**zapE (Cell division protein ZapE) in Pseudomonas putida**

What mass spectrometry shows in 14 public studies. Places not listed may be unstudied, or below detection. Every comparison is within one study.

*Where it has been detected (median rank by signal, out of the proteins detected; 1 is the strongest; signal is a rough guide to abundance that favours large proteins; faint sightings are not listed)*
cultured cells — no. 880 of 2000 (14 studies, middle half 710 to 1100)

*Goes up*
p-coumarate added to D-alanine and L-malate vs D-alanine and L-malate alone [engineered Pseudomonas putida KT2440 strain grown in M9 minimal medium]: 2.9× (n=3)
2 g/L isoprenol vs glucose [Pseudomonas putida KT2440 wild-type cells carrying plasmid pTE518]: 2.1× (n=2)

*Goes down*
acetate vs glucose as carbon source [Pseudomonas putida KT2440 wild-type strain cultures]: 3× (n=3)